## naca.L (Nascent polypeptide-associated complex subunit alpha, muscle-specific form isoform X1), Xenopus laevis

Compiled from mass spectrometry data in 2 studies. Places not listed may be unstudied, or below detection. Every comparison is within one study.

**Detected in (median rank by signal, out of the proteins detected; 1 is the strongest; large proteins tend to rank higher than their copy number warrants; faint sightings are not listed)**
  animal cap blastomeres [no. 190 of 740 (1 study)]
  oocytes [no. 1100 of 5100 (1 study)]

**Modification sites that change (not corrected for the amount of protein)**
  T946 phosphorylation (A0A8J1MAT4): Gwl depletion vs control antibody, at germinal vesicle breakdown — progesterone-matured Xenopus laevis oocytes injected with HA-TRIM21 mRNA — quantified only in Gwl-depleted GVBD (n=5)